Title: Golgi reassembly-stacking protein 1 (Gorasp1) in Rattus norvegicus

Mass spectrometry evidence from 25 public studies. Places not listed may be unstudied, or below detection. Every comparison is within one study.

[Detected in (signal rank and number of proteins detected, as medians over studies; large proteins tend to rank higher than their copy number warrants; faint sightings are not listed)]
prostate | rank 1100 of 3900 (1 study)
bone marrow mesenchymal stromal cells | rank 2200 of 7300 (1 study)
submandibular gland | rank 2100 of 4700 (1 study)
Sertoli cells | rank 2200 of 4400 (1 study)
cardiomyocytes | rank 2900 of 5500 (1 study)
spermatids | rank 2600 of 4200 (1 study)
lung | rank 3400 of 7600 (2 studies, 3000 to 3800)
spinal cord | rank 2900 of 5600 (2 studies, 2600 to 3300)
testis | rank 3000 of 5600 (1 study)
spermatocytes | rank 2800 of 4300 (1 study)
atrial cardiomyocytes | rank 2800 of 4400 (1 study)
INS-1E cells | rank 4400 of 10000 (1 study)
neurointermediate lobe of pituitary | rank 3800 of 7400 (2 studies, 3000 to 4600)
kidney tubules | rank 3400 of 5900 (1 study)
cultured neuronal cells | rank 3800 of 6300 (1 study)
NR8383 cells | rank 4100 of 6000 (1 study)
glomerulus | rank 4200 of 6200 (1 study)
kidney | rank 4600 of 7300 (3 studies, 3000 to 5000)
heart | rank 4600 of 6700 (1 study)
primitive heart tube | rank 4900 of 7100 (1 study)
hippocampus | rank 5700 of 8500 (2 studies, 5300 to 6100)

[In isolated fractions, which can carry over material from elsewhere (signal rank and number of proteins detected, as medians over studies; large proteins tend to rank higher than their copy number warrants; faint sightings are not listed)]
liver, microsomes | rank 1300 of 5400 (1 study)
INS-1E cells, membranes | rank 2600 of 9300 (1 study)

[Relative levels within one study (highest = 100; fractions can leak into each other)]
fractions of INS-1E cells: membranes 100, whole 52, nucleus 45

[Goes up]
membrane-enriched fraction of rat L6 myoblast cell line differentiated into myotubes; 3 days of differentiation vs undifferentiated myoblasts: 1.5× (n=3)
membrane-enriched fraction of rat L6 myoblast cell line differentiated into myotubes; 7-day myotubes vs undifferentiated myoblasts: 1.7× (n=3)

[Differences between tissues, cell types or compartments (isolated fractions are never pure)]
Rattus norvegicus INS-1E cells; membrane fraction vs total lysate: 1.6× higher (n=3)

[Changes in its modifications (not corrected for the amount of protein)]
S216 phosphorylation (O35254): differentiated rat L6 myotubes; hyperosmotic stress vs untreated: 2.9× lower (n=3)
T220 phosphorylation (O35254): differentiated rat L6 myotubes; hyperosmotic stress vs untreated: 2.9× lower (n=3)